**Small ribosomal subunit protein mS35 (rsm24) in Neurospora crassa [Q1K5Z0]**

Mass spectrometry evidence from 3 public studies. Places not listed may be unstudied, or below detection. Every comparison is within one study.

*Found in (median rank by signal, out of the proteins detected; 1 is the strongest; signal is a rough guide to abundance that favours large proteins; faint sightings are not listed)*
- cultured cells | #640 of 3200 (2 studies, 500 to 770)
- mycelium | #1000 of 3600 (1 study)
- conidia | #1500 of 3600 (1 study)